## Glycine max LOC100793462, Glucose-6-phosphate 1-dehydrogenase

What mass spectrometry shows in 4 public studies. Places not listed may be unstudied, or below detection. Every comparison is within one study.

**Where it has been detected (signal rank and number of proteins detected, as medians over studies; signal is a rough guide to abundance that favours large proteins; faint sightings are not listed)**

  radicle [rank 530 of 3100 (1 study)]
  root [rank 1700 of 5500 (1 study)]
  leaf [rank 2400 of 4500 (2 studies, 1000 to 3900)]